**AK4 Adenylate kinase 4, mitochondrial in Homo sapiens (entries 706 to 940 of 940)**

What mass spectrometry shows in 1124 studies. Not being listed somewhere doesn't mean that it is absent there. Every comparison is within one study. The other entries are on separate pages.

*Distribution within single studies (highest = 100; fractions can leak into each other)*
- CAL-33 cells 100, HEK293T cells 57, Jurkat cells 5, SK-N-AS cells 4
- adipocytes 100, white adipose tissue 47, stromal vascular fraction 22
- U2OS cells 100, HCT116 cells 56, HEK293T cells 46, RPE1 cells 24
- HuH-1 cells 100, HepG2 cells 87, HuH-6 cells 80, SNU-387 cells 53, down to HLF cells 2
- NCI-H1975 cells 100, NCI-H2030 cells 79, BLM cells 72, A431 cells 66, down to SK-MEL-2 cells 6
- SW1990 cells 100, MIA PaCa-2 cells 73, AsPC-1 cells 72, Panc 10.05 cells 31, down to PANC-1 cells 10
- LNCaP cells 100, HepG2 cells 61, RKO cells 39, GAMG cells 37, down to Jurkat cells 1
- HuH-1 cells 100, HepG2 cells 86, Huh-6 cells 79, SNU-387 cells 52, down to HLF cells 2
- GIN28 cells 100, GIN31 cells 22, GIN8 cells 17, astrocytes 11
- GIN28 cells membranes 100, GIN8 cells membranes 16, GIN31 cells membranes 15, astrocytes membranes 9
- pancreatic stellate cells 100, PANC-1 and stellate cell co-culture 52, PANC-1 cells 44
- CaOV3 cells 100, OVSAHO cells 99, JHOC-5 cells 77, KURAMOCHI cells 69, down to A2780 cells 9
- K562 cells 100, MOLM-16 cells 76, NOMO-1 cells 34
- MCF10A cells 100, MDA-MB-231 cells 64, BT-549 cells 29
- fractions of HEK293T cells: REEP5-positive ER membrane vesicles 100, whole 64, microsomes 32
- fractions of MDA-MB-231 cells: motile vesicles 100, blebbisomes 55, small extracellular vesicles 14, large extracellular vesicles 9

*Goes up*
- EBV infection (2 days) vs uninfected [primary B cells isolated from human peripheral blood and cultured]: 2.5-fold (n=3)
- EBV infection (4 days) vs uninfected [primary B cells isolated from human peripheral blood and cultured]: 7.3-fold (n=3)
- EBV infection (7 days) vs uninfected [primary B cells isolated from human peripheral blood and cultured]: 11-fold (n=3)
- EBV infection (14 days) vs uninfected [primary B cells isolated from human peripheral blood and cultured]: 17-fold (n=3)
- EBV infection (28 days) vs uninfected [primary B cells isolated from human peripheral blood and cultured]: 12-fold (n=3)
- anoxia vs 20% oxygen [cultured human bone marrow mesenchymal stem cells]: 5.6-fold (n=3)
- ischemia vs 20% oxygen [cultured human bone marrow mesenchymal stem cells]: 6.7-fold (n=3)
- adipogenic differentiation (14 days) vs undifferentiated [human bone marrow-derived mesenchymal stromal cells expanded in culture]: 1.8-fold (n=5)
- interferon gamma vs untreated [cultured human brain endothelial cells]: 1.9-fold (n=3)
- 20 µM E2 vs untreated [human BT474 breast cancer cells]: 1.5-fold (n=4)
- STBD1 siRNA knockdown vs control siRNA [human clear cell renal cell carcinoma (ccRCC) cell line cells]: 1.5-fold (n=3)
- conversion into adipocyte-like cells vs non-converted fibroblasts [normal human dermal fibroblasts cultured in vitro]: 2.1-fold (n=6)
- rosiglitazone vs solvent control [adipocytes differentiated in culture from stromal vascular fraction cells of human subcutaneous adipose tissue]: 4.6-fold (n=7)
- doxycycline-induced EWSR1-FLI1 knockdown vs untreated [human EW-1 Ewing sarcoma cells with doxycycline-inducible EWSR1-FLI1 shRNA]: 1.9-fold (n=3)
- neoplastic parenchyma vs histologically healthy acinar parenchyma [microdissected parenchymal regions of pancreas from pancreatic ductal adenocarcinoma patients]: 2.9-fold (n=9)
- STIL vs FOXJ1-negative epithelium [laser-microdissected epithelial cells from human fallopian tube lesions and high-grade serous carcinoma]: 1.5-fold (n=8)
- HSV-1 infection 36 h vs 0 h [human gingival fibroblasts cultured in vitro]: 1.7-fold (n=3)
- HSV-1 infection 48 h vs 0 h [human gingival fibroblasts cultured in vitro]: 1.9-fold (n=3)
- HSV-1 infection 72 h vs 0 h [human gingival fibroblasts cultured in vitro]: 2.1-fold (n=3)
- YRDC knockdown vs control knockdown, both in high threonine medium [human GSC456 glioblastoma stem cells]: 1.4-fold (n=4)
- V8 protease (24 h) vs vehicle control [culture medium of human HaCaT keratinocytes]: quantified only in V8 protease (n=5)
- gefitinib-resistant HCC827/GR vs parental HCC827 [human HCC827 lung adenocarcinoma cells]: 1.9-fold (n=3)
- Melissa officinalis extract (375 µg/ml, 48 h) vs vehicle control [human HCT116 colorectal carcinoma cells]: 1.3-fold (n=3)
- MRPS31 knockout vs wild type [human HEK293 cells]: 2-fold (n=4)
- hypoxia (1% O2, 1 week) vs normoxia (21% O2) [human HEK293 wild-type cells]: 2-fold (n=3)
- MG132 vs DMSO in cysteine-free medium [human HEK293T cells]: 1.6-fold (n=4)
- 14 days on 2D polystyrene vs day 0 [CD34-positive hematopoietic stem cells from mobilized peripheral blood of healthy donors, expanded in vitro]: 2.6-fold (n=4)
- 14 days on 3D PDMS scaffolds vs day 0 [CD34-positive hematopoietic stem cells from mobilized peripheral blood of healthy donors, expanded in vitro]: 3-fold (n=4)
- day 12 of hepatogenic differentiation vs day 0 undifferentiated [human induced pluripotent stem cells undergoing hepatogenic differentiation]: 3.6-fold (n=4)
- day 12 of HC3X differentiation vs day 0 undifferentiated [human induced pluripotent stem cells undergoing hepatogenic differentiation]: 7.6-fold (n=4)
- day 20 of HC3X differentiation vs day 0 undifferentiated [human induced pluripotent stem cells undergoing hepatogenic differentiation]: 8.1-fold (n=4)
- narciclasine (24 h) vs DMSO [human HMC3 microglial cells]: 1.9-fold (n=3)
- Torin2 (24 h) vs DMSO [human HMC3 microglial cells]: 1.8-fold (n=3)
- PHD2 and GSTP1 double knockout vs control [human HT29 colorectal cancer cells]: 2.5-fold (n=3)
- ionizing radiation-induced senescence vs proliferating cells [human hTERT RPE-1 retinal pigment epithelial cells]: 3.5-fold (n=4)
- PHLDA1 silencing vs control shRNA [human IMR-32 neuroblastoma cells stably transduced with shRNA lentivirus]: 1.6-fold (n=5)
- replicative senescence vs proliferative [human IMR90 lung fibroblasts]: 2.8-fold (n=4)
- replicative senescence vs proliferative, both treated with 8 uM Bortezomib for 4 h [human IMR90 lung fibroblasts]: 2.6-fold (n=4)
- induced hepatocytes vs iPSCs, both control [induced hepatocytes differentiated from human iPSCs in culture vs human induced pluripotent stem cells]: 7.7-fold (n=5)
- FAM134A/B/C, TEX264 and CCPG1 quintuple knockout vs wild type [day-12 induced neurons derived from human H9 embryonic stem cells]: 1.4-fold (n=3)
- Torin vs untreated, in quintuple ER-phagy receptor knockout [day-12 induced neurons derived from human H9 embryonic stem cells]: 1.4-fold (n=3)
- day 21 vs day 15 of differentiation [human iPSC-derived NGN2-induced glial-free excitatory neurons (igNeurons) differentiated from iPSCs]: 1.5-fold (n=3)
- ATG12 knockout vs wild type [human H9 embryonic stem cell-derived induced neurons at day 20 of differentiation]: 1.5-fold (n=4)
- iPSC 201B7 vs parental dermal fibroblasts [human induced pluripotent stem cells 201B7 vs human dermal fibroblasts HDF1388 in culture]: 2.5-fold (n=3)
- day 60 vs day 5 of maturation, wild type [human iPSC-derived cardiomyocytes]: 4.7-fold (n=3)
- passage 0 vs day 17 of differentiation [human induced pluripotent stem cells differentiated into keratinocytes in culture]: 2.8-fold (n=5)
- LPS (24 h) vs unstimulated [human iPSC-derived macrophages (KOLF2 line) differentiated in culture]: 4.6-fold (n=3)
- day 11 of differentiation vs day 0 iPSCs [human Ff-I01 iPSCs differentiated into hepatocyte-like cells in 2D culture]: 3-fold (n=3)
- day 13 of differentiation vs day 0 iPSCs [human Ff-I01 iPSCs differentiated into hepatocyte-like cells in 2D culture]: 8-fold (n=3)
- day 17 of differentiation vs day 0 iPSCs [human Ff-I01 iPSCs differentiated into hepatocyte-like cells in 2D culture]: 22-fold (n=2)
- day 21 of differentiation vs day 0 iPSCs [human Ff-I01 iPSCs differentiated into hepatocyte-like cells in 2D culture]: 13-fold (n=3)
- basal-out suspension culture vs Matrigel culture, both in differentiation medium for 6 days [human jejunal enteroids derived from adult stem cells]: 1.6-fold (n=4)
- erdafitinib-resistant vs parental [human JMSU1 bladder cancer cells]: 1.8-fold (n=3)
- chronic BRAF-inhibitor resistant vs parental, both DMSO-treated [human K029A melanoma cells]: 9.6-fold (n=3)
- differentiation day 1 (24 h) vs proliferating myoblasts (day -1) [immortalized human KM155C25 skeletal muscle satellite cells]: 1.4-fold (n=3)
- differentiation day 2 (48 h) vs proliferating myoblasts (day -1) [immortalized human KM155C25 skeletal muscle satellite cells]: 1.3-fold (n=3)
- RUNX1 depletion vs control [RNA-crosslinked protein interphase (OOPS) from human KU812 cells]: 2.4-fold (n=3)
- hepatocellular carcinoma vs intrahepatic cholangiocarcinoma on normal liver [fresh-frozen tumour tissue from patients with liver or bile duct cancers]: 4.5-fold (n=6)
- LNCaP prostate cancer cells vs benign RWPE-1 cells, both in MEM [human LNCaP prostate cancer cells vs human RWPE-1 benign prostate epithelial cells]: 3.6-fold (n=3)
- 10 nM R1881 vs ethanol vehicle [human LNCaP cells grown in charcoal-stripped serum medium]: 1.6-fold (n=3)
- lung tumor vs normal tumor-adjacent tissue [lung tissue of non-small cell lung cancer patients]: 1.8-fold (n=25)
- CL1-5 cell line vs CL1-0 cell line [membrane proteins from human lung adenocarcinoma cell lines]: 6.6-fold (n=3)
- M1 macrophages vs monocytes [monocyte-derived myeloid cells from healthy human blood donors vs monocytes from healthy human blood donors]: 8-fold (n=3)
- M2 macrophages vs monocytes [monocyte-derived myeloid cells from healthy human blood donors vs monocytes from healthy human blood donors]: 5.4-fold (n=3)
- hypoxia (1% O2) vs normoxia [mitochondria isolated from human MCF-7 cells]: 2.3-fold
- palbociclib (7 days) vs DMSO, in serum-containing medium [human MDA-MB-231 breast cancer cells]: 2.5-fold (n=2)
- palbociclib (7 days) vs DMSO, serum-free medium for the last 24 h [human MDA-MB-231 breast cancer cells]: 2.5-fold (n=3)
- Melbourne Medium vs conventional DMEM, both in 2D culture [human MDA-MB-231 breast cancer cells]: 1.8-fold (n=4)
- M1 polarization (LPS + IFN-gamma) vs M2 polarization (IL-4 + IL-13) [in vitro polarized macrophages derived from blood monocytes of healthy donors]: 2.9-fold (n=3)
- pancreatic ductal adenocarcinoma vs normal [formalin-fixed paraffin-embedded pancreas tissue from people]: quantified only in ductal adenocarcinoma (n=9)
- 500 nM brequinar (7 days) vs DMSO [human PaTu-8902 pancreatic cancer cells]: 1.6-fold (n=3)
- 5 uM brequinar (7 days) vs DMSO [human PaTu-8902 pancreatic cancer cells]: 1.9-fold (n=3)
- 5 uM brequinar (24 h) vs DMSO [human PaTu-8988T pancreatic cancer cells]: 1.3-fold (n=3)
- long-term zinc treatment vs untreated [human PC-3 prostate cancer cells]: 1.9-fold (n=3)
- PC3 prostate cancer cells vs benign RWPE-1 cells, both in MEM [human PC3 prostate cancer cells vs human RWPE-1 benign prostate epithelial cells]: 1.8-fold (n=3)
- doxycycline-induced EWSR1-FLI1 knockdown vs untreated [human POE Ewing sarcoma cells with doxycycline-inducible EWSR1-FLI1 shRNA]: 1.9-fold (n=3)
- doxycycline-induced EWSR1-FLI1 knockdown vs untreated [human RD-ES Ewing sarcoma cells with doxycycline-inducible EWSR1-FLI1 shRNA]: 1.9-fold (n=3)
- day 8 vs day 0 of neuronal induction, 2D culture [human ReNcell neural stem cells differentiated into neurons]: 1.8-fold (n=2)
- day 18 vs day 0 of neuronal induction, 2D culture [human ReNcell neural stem cells differentiated into neurons]: 9.4-fold (n=2)
- day 3 vs day 0 of neuronal induction, 3D culture [human ReNcell neural stem cells differentiated into neurons]: 2.3-fold (n=2)
- day 8 vs day 0 of neuronal induction, 3D culture [human ReNcell neural stem cells differentiated into neurons]: 3.5-fold (n=2)
- day 18 vs day 0 of neuronal induction, 3D culture [human ReNcell neural stem cells differentiated into neurons]: 6.2-fold (n=2)
- palbociclib 6 days vs 2 days [human RPE1 cells arrested in G1 with palbociclib]: 2.3-fold (n=3)
- palbociclib alone (enlarged) vs palbociclib plus Torin1 for 6 days [human RPE1 cells arrested in G1 with palbociclib]: 1.5-fold (n=3)
- rosiglitazone vs DMSO (8 days) [in vitro differentiated human SGBS adipocytes]: 1.6-fold (n=3)
- 10 µM TBBPS vs DMSO (8 days) [in vitro differentiated human SGBS adipocytes]: 1.8-fold (n=4)
- 10 µM TCBPS vs DMSO (8 days) [in vitro differentiated human SGBS adipocytes]: 1.7-fold (n=4)
- FT671 vs DMSO, undifferentiated [human SH-SY5Y neuroblastoma cells]: 4.4-fold (n=3)
- retinoic acid in 10% FBS for 6 days vs undifferentiated [human SH-SY5Y neuroblastoma cells]: 2.6-fold (n=3)
- retinoic acid then retinoic acid plus TPA in 10% FBS for 6 days vs undifferentiated [human SH-SY5Y neuroblastoma cells]: 1.8-fold (n=3)
- retinoic acid in 3% FBS for 6 days vs undifferentiated [human SH-SY5Y neuroblastoma cells]: 2-fold (n=3)
- retinoic acid then retinoic acid plus TPA in 3% FBS for 6 days vs undifferentiated [human SH-SY5Y neuroblastoma cells]: 1.9-fold (n=3)
- differentiation for 10 days vs undifferentiated, wild type [human SH-SY5Y neuroblastoma cells]: 3.9-fold (n=3)
- doxycycline-induced EWSR1-FLI1 knockdown vs untreated [human SK-ES-1 Ewing sarcoma cells with doxycycline-inducible EWSR1-FLI1 shRNA]: 1.5-fold (n=3)
- 3D culture vs 2D culture [human SK-HEP-1 hepatocellular carcinoma cells]: 2.6-fold (n=4)
- CDS2 knockout vs control sgRNA [human SK-MEL-2 melanoma cells]: 1.9-fold (n=4)
- FB23-2 (8 µM, 24 h) vs DMSO [patient-derived SU-DIPGXIII diffuse midline glioma cells]: 2.9-fold (n=3)
- hypoxia vs normoxia, both at pH 7.4 [human SW1222 colorectal cancer cells]: 5.2-fold (n=3)
- hypoxia vs normoxia, both at pH 6.4 [human SW1222 colorectal cancer cells]: 3-fold (n=3)
- oxaliplatin vs untreated, both with scramble siRNA [human SW620 colorectal cancer cells]: 6.5-fold (n=3)
- chronic vs acute stimulation at day 8 [in vitro stimulated primary human T cells]: 11-fold (n=3)
- BAP1 overexpression vs control [trophoblast organoids derived from human trophoblast stem cells]: 1.6-fold (n=3)
- temozolomide for 13 days vs untreated [human U251 glioblastoma cells under continuous temozolomide treatment]: 1.6-fold (n=5)
- TA shRNA knockdown vs no knockdown, both with doxycycline for 9 days [human WaGa Merkel cell carcinoma cells]: 2.5-fold (n=3)
- TA shRNA knockdown vs wild type (10 days) [human WaGa Merkel cell carcinoma cells]: 1.9-fold (n=3)
- etoposide-resistant WERI-ETOR vs parental WERI-RB1 [human WERI-RB1 retinoblastoma cells]: 3.3-fold (n=5)
- aging vs control [human WI-38 fibroblast cells]: 8.2-fold

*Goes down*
- c9+FTLD-TDP vs healthy control [brain tissue from human donors]: 2.7-fold (n=10)
- BT-549 triple-negative breast cancer cells vs non-tumorigenic MCF-10A cells [human BT-549 breast cancer cells vs human MCF-10A breast epithelial cells]: 3.3-fold (n=9)
- hESC-macrophage engraftment vs no macrophages, day 3 [engineered cardiac microtissues from human embryonic stem cell-derived cardiomyocytes and fibroblasts]: 2.1-fold (n=7)
- hESC-macrophage engraftment vs no macrophages, day 14 [engineered cardiac microtissues from human embryonic stem cell-derived cardiomyocytes and fibroblasts]: 1.9-fold (n=9)
- development group (neonates and infants) vs children and adults [brain microvessels isolated from post-mortem human cortex]: 3-fold (n=10)
- day 70 vs day 0 of differentiation [human cerebral organoids derived from stem cells]: 1.4-fold (n=4)
- day 120 vs day 0 of differentiation [human cerebral organoids derived from stem cells]: 1.4-fold (n=4)
- cortical organoids (IDMA medium) vs undifferentiated iPSCs [10-week cortical organoids differentiated from human induced pluripotent stem cells vs human induced pluripotent stem cells (UCLiOO017-A-1 line)]: 2.2-fold (n=3)
- cortical organoids (BrainPhys medium) vs undifferentiated iPSCs [10-week cortical organoids differentiated from human induced pluripotent stem cells vs human induced pluripotent stem cells (UCLiOO017-A-1 line)]: 4.2-fold (n=3)
- FBL knockdown vs scrambled control, 96 h [cultured human cells]: 1.3-fold (n=3)
- 14 days of differentiation (PBS) vs undifferentiated [human neural stem cells differentiated in culture for 14 days vs human neural stem cells in culture]: 1.5-fold (n=3)
- embryoid bodies vs iPSCs [embryoid bodies differentiated from human hi12 iPSCs vs human hi12 induced pluripotent stem cells]: 3.1-fold (n=3)
- embryoid body differentiation vs undifferentiated stem cells [embryoid bodies differentiated from human H9 embryonic stem cells vs human H9 embryonic stem cells]: 1.4-fold (n=3)
- embryoid body differentiation vs undifferentiated stem cells [embryoid bodies differentiated from human HS980 embryonic stem cells vs human HS980 embryonic stem cells]: 3.4-fold (n=3)
- active eosinophilic esophagitis vs controls without active disease [esophageal biopsies from people]: 2.1-fold (n=15)
- Barrett's esophagus vs normal esophagus [esophageal biopsies from humans]: 11-fold (n=5)
- cerebral amyloid angiopathy vs non-demented controls (Braak 0-3) [frontal cortex tissue homogenates from human donors]: 1.7-fold (n=5)
- HNF4A DNA-binding domain deletion vs wild type, at day 9 [hepatic progenitor cells (day 9 of differentiation) derived from human embryonic stem cells]: 2.3-fold (n=4)
- HNF4A DNA-binding domain deletion vs wild type, at day 16 [immature hepatocytes (day 16 of differentiation) derived from human embryonic stem cells]: 3-fold (n=4)
- Ngn2-induced neurons (18 days) vs hiPSCs [human hiPSC-derived Ngn2-induced neurons vs human hiPSCs]: 2.4-fold (n=2)
- day 1 vs day 0 of neuronal differentiation [H9 human embryonic stem cells differentiating into induced neurons by NGN2 induction]: 1.7-fold (n=2)
- day 2 vs day 0 of neuronal differentiation [H9 human embryonic stem cells differentiating into induced neurons by NGN2 induction]: 2.7-fold (n=2)
- day 4 vs day 0 of neuronal differentiation [H9 human embryonic stem cells differentiating into induced neurons by NGN2 induction]: 4.5-fold (n=2)
- day 6 vs day 0 of neuronal differentiation [H9 human embryonic stem cells differentiating into induced neurons by NGN2 induction]: 9.2-fold (n=2); this study has 3 more such comparisons
- 9 days of differentiation vs undifferentiated iPSCs [human iPSC-derived NGN2-induced glial-free excitatory neurons (igNeurons) differentiated from iPSCs]: 4.2-fold (n=3)
- day 40 neurons vs undifferentiated iPSCs [human iPSC-derived NGN2-induced glial-free excitatory neurons (igNeurons) differentiated from iPSCs]: 1.9-fold (n=3)
- day 7 of neuronal induction vs undifferentiated iPSCs [human iPSC-derived cells carrying doxycycline-inducible NGN2, cultured feeder-free]: 2.7-fold (n=3)
- day 14 of neuronal induction vs undifferentiated iPSCs [human iPSC-derived cells carrying doxycycline-inducible NGN2, cultured feeder-free]: 2.5-fold (n=3)
- aneurysm tissue without thrombus vs control aorta [infrarenal abdominal aorta tissue from human adults]: 2.6-fold (n=5)
- lesional vs non-lesional skin of psoriasis patients [laser-microdissected inner epidermis (excluding stratum corneum) of human skin biopsies]: 1.5-fold (n=8)
- lesional psoriasis skin vs healthy control skin [laser-microdissected inner epidermis (excluding stratum corneum) of human skin biopsies]: 1.5-fold (n=8)
- iPSC-derived endothelial cells (day 21) vs undifferentiated iPSCs [human iPSC-derived endothelial cells vs human induced pluripotent stem cells]: 8-fold (n=3)
- day 17 of differentiation vs day 0 [human induced pluripotent stem cells differentiated into keratinocytes in culture]: 1.7-fold (n=5)
- day 3 of neuronal differentiation vs undifferentiated iPSCs [human KOLF2.1J iPSCs differentiated into neurons in culture]: 1.8-fold (n=5)
- day 7 of neuronal differentiation vs undifferentiated iPSCs [human KOLF2.1J iPSCs differentiated into neurons in culture]: 3.1-fold (n=5)
- day 10 of neuronal differentiation vs undifferentiated iPSCs [human KOLF2.1J iPSCs differentiated into neurons in culture]: 3.9-fold (n=5)
- day 14 of neuronal differentiation vs undifferentiated iPSCs [human KOLF2.1J iPSCs differentiated into neurons in culture]: 3.9-fold (n=5); this study has 2 more such comparisons
- day 3 vs day 0 of doxycycline-induced NGN3 differentiation [human NGN3-inducible iPSC-derived neurons (NGN3m line) differentiated in culture]: 2.5-fold (n=3)
- day 5 vs day 0 of doxycycline-induced NGN3 differentiation [human NGN3-inducible iPSC-derived neurons (NGN3m line) differentiated in culture]: 5.6-fold (n=3)
- day 5 vs day 3 of doxycycline-induced NGN3 differentiation [human NGN3-inducible iPSC-derived neurons (NGN3m line) differentiated in culture]: 2.2-fold (n=3)
- day 4 of differentiation vs day 0 iPSCs [human Ff-I01 iPSCs differentiated into hepatocyte-like cells in 2D culture]: 1.7-fold (n=2)
- MYLIP knockdown vs non-targeting control [lysosomes isolated by Lyso-IP from human K562 CRISPRi cells (total lysosomal extract)]: 1.5-fold (n=3)
- chromophobe renal cell carcinoma tumour vs adjacent healthy kidney tissue [adjacent non-tumour kidney tissue from patients with chromophobe renal cell carcinoma]: 68-fold (n=10)
- polyomavirus BK nephropathy vs stable graft function control [formalin-fixed paraffin-embedded kidney transplant biopsies from patients]: 6.5-fold (n=5, technical repeats)
- diabetic kidney disease vs non-diseased kidney [formalin-fixed paraffin-embedded kidney explant tissue from humans]: 1.6-fold (n=5)
- day 34 vs day 22 of differentiation [kidney organoids differentiated from human induced pluripotent stem cells]: 4.6-fold (n=3)
- hepatocellular carcinoma tumor vs adjacent non-tumor tissue [liver tissue from patients with hepatocellular carcinoma]: 2.1-fold (n=124)
- hepatocellular carcinoma tumor vs matched adjacent non-tumor tissue [liver tissue of hepatocellular carcinoma patients]: 3.5-fold (n=8)
- lymphocyte-rich hepatocellular carcinoma vs adjacent normal tissue [formalin-fixed paraffin-embedded liver tissue from patients with hepatocellular carcinoma]: 2.1-fold (n=13)
- severe alcohol-related hepatitis vs healthy liver [RIPA-soluble protein fraction of human liver tissue]: 3.1-fold (n=11)
- severe alcohol-related hepatitis vs alcohol-related cirrhosis [RIPA-soluble protein fraction of human liver tissue]: 2.7-fold (n=12)
- severe alcohol-related hepatitis vs healthy liver [RIPA-insoluble protein fraction of human liver tissue]: 3.2-fold (n=11)
- severe alcohol-related hepatitis vs alcohol-related cirrhosis [RIPA-insoluble protein fraction of human liver tissue]: 2.5-fold (n=11)
- day 15 of differentiation vs day 0, wild type [human LUHMES cells differentiated towards neurons in culture]: 1.7-fold (n=3)
- TGF-β1 (10 days) vs untreated [human MCF10A cells]: 1.5-fold (n=2)
- STARD7 shRNA knockdown vs control shRNA [human MCF7 breast cancer cells]: 2.1-fold (n=3)
- MDA-MB-231 triple-negative breast cancer cells vs non-tumorigenic MCF-10A cells [human MDA-MB-231 breast cancer cells vs human MCF-10A breast epithelial cells]: 1.5-fold (n=9)
- CPYPP (10 µM, 24 h) vs untreated [human MDA-MB-435 cells]: 1.5-fold (n=2)
- M2c (M-CSF, then IL-10) vs M1 (GM-CSF, then LPS and IFN-γ) [primary human monocyte-derived macrophages differentiated in vitro from blood CD14+ monocytes]: 8.5-fold (n=4)
- differentiation time point 10 vs time point 1 [human iPSC-derived patterned motor neurons]: 4.4-fold (n=2)
- day 21 neural stem cells vs day 0 iPSCs [3D neural stem cell spheroids derived from human SBAD2 iPSCs by neural induction vs human SBAD2 induced pluripotent stem cells]: 7-fold (n=5)
- day 59 duct-like organoids vs day 13 pancreatic progenitors [pancreatic cells differentiated in vitro from human embryonic stem cell line HUES8]: 1.6-fold (n=3)
- 5 uM brequinar (24 h) vs DMSO [human PaTu-8902 pancreatic cancer cells]: 1.4-fold (n=3)
- STAU1 knockdown vs control [human RD embryonal rhabdomyosarcoma cells]: 2.4-fold (n=3)
- 48 h after enzymatic dissociation vs undissociated monolayer [human induced pluripotent stem cell-derived retinal pigment epithelium monolayers]: 1.3-fold (n=3)
- retinoic acid (7 days) vs vehicle [human SH-SY5Y neuroblastoma cells]: 1.5-fold (n=3)
- differentiated vs undifferentiated, wild type [human SH-SY5Y neuroblastoma cells]: 4.6-fold (n=3)
- 4 days vs 0 min of differentiation [human pluripotent stem cells differentiating into cerebral organoids]: 1.4-fold (n=4)
- 8 days vs 0 min of differentiation [human pluripotent stem cells differentiating into cerebral organoids]: 1.4-fold (n=4)
- SW620 vs SW480 cells [human SW620 colorectal adenocarcinoma cells vs human SW480 colorectal adenocarcinoma cells]: 1.6-fold (n=3)
- 2% DMSO vs N2B27 medium without DMSO [human naive pluripotent stem cells differentiated in 2D culture toward trophectoderm]: 4.1-fold
- 10 µM L41 (72 h) vs untreated [human U251 glioblastoma cells]: 1.5-fold (n=3)

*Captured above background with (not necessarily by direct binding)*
- MTS-APEX2 labelling pull-down vs negative control [streptavidin pull-downs of biotin-labelled proteins from human HEK293 cells expressing mitochondrial matrix-targeted APEX2]: 13-fold (n=3)
- anti-SSBP1 antibody vs control IgG [antibody-guided proximity-labeling pull-downs from human HEK293T cells]: 27-fold (n=3)
- anti-TOMM20 antibody vs control IgG [antibody-guided proximity-labeling pull-downs from human HEK293T cells]: 10-fold (n=3)
- lysosomal APEX2 (LAMP1) vs cytosolic APEX2 (NES) [streptavidin pull-downs of APEX2-biotinylated proteins from human HEK293T cells]: 3.2-fold (n=3)
- AIFM1-HA pull-down vs mock [anti-HA pull-downs from human HEK293T AIFM1 knockout cells]: quantified only in AIFM1-HA (n=4)
- APEX2-lamin A fusion vs free APEX2 [streptavidin pull-downs of biotinylated proteins from live human HEK293T cells expressing APEX2 constructs]: 2.1-fold (n=4)
- LOX-BioID pull-down vs control pull-down [streptavidin pull-downs from human MDA-MB-468 cells]: 2.4-fold (n=3)

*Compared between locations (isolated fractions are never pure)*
- embryonal carcinoma cells vs foreskin fibroblasts [Homo sapiens]: 64-fold higher (n=3)
- late vs early endosomes, infected without amphotericin B [Homo sapiens A549 cells]: 1.7-fold higher (n=3)
- primary adipocytes vs stromal vascular fraction [Homo sapiens]: 3.8-fold higher (n=7)
- blood outgrowth endothelial cells vs umbilical vein endothelial cells, both untreated [Homo sapiens]: 4.5-fold higher (n=3)
- density fraction 7 (mitochondria-enriched EVs) vs fraction 4 (endo-lysosomal-enriched EVs) [extracellular vesicles isolated by density gradient from postmortem brain tissue of individuals with Alzheimer's disease]: 8.1-fold higher (n=8)
- embryonic stem cells vs foreskin fibroblasts [Homo sapiens]: 5.2-fold higher (n=3)
- FOXJ1-positive vs FOXJ1-negative epithelium [laser-microdissected epithelial cells from human fallopian tube lesions and high-grade serous carcinoma]: 1.6-fold lower (n=25)
- fibroblasts vs embryonic stem cells [Homo sapiens]: 4-fold lower (n=3)
- fibroblasts vs iPSCs [Homo sapiens]: 4.1-fold lower (n=3)
- foreskin fibroblasts vs H9 embryonic stem cells [Homo sapiens]: 2.2-fold lower (n=3)
- foreskin fibroblasts vs HS980 embryonic stem cells [Homo sapiens]: 3.2-fold lower (n=3)
- microsomes vs cell lysate [human HEK293T cells expressing cleavable epitope-tagged REEP5]: 2.1-fold lower (n=3)
- microsomes vs cell lysate [human HEK293T cells expressing cleavable epitope-tagged SEC61b]: 1.8-fold lower (n=3)
- hepatic stellate cells vs hepatocytes [Homo sapiens]: 7.2-fold lower (n=3)
- HepG2 cells vs PH5CH hepatocytes [Homo sapiens]: 9.5-fold higher (n=3)
- HLE cells vs PH5CH hepatocytes [Homo sapiens]: 3.5-fold lower (n=3)
- HT-29 cells vs iPSCs [Homo sapiens]: 2.7-fold lower (n=3)
- Huh-7 Lunet hepatoma cells vs HEK293 cells [Homo sapiens]: 1.8-fold higher (n=4)
- HUVECs vs iPSCs [Homo sapiens]: 7.9-fold lower (n=3)
- hiPS cells vs HEK293 cells, both carrying inducible KRAB-dCas9 [Homo sapiens]: 3.5-fold higher (n=3)
- neurites vs somata, wild-type ZNF804A [Homo sapiens iPSC-derived cortical neurons]: 2.2-fold lower (n=5)
- liver sinusoidal endothelial cells vs hepatocytes [Homo sapiens]: 320-fold lower (n=3)
- MoVes vs small EVs [extracellular vesicles from human MDA-MB-231 breast cancer cells]: 7.3-fold higher (n=3)
- nucleus vs whole cell input [human neural stem cells]: 2.3-fold lower (n=4)
- nucleus vs cytosol [human neural stem cells]: 2.4-fold lower (n=4)
- hSYN1::dTomato+ neurons vs SOX2::EGFP+ progenitors at day 60 [Homo sapiens]: 1.4-fold lower (n=3)
- hSYN1::dTomato+ neurons vs SOX2::EGFP+ progenitors at day 90 [Homo sapiens]: 2-fold lower (n=3)
- PC3 vs 22RV1 cells, both vehicle controls in full medium [Homo sapiens]: 2.1-fold lower (n=2)
- RKO cells vs iPSCs [Homo sapiens]: 2.2-fold lower (n=3)
- extruded nanovesicles vs whole cell lysate [Homo sapiens trophectoderm stem cells]: 2.5-fold higher (n=5)
- extracellular vesicles vs whole cell lysate [Homo sapiens trophectoderm stem cells]: 1.9-fold lower (n=6)
- whole adipose tissue vs stromal vascular fraction [Homo sapiens]: 2.1-fold higher (n=7)

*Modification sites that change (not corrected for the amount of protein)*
- K60 acetylation (P27144): HDAC3 knockout with catalytically inactive HDAC3 vs wild type [human HAP1 cells]: 1.3-fold higher (n=3)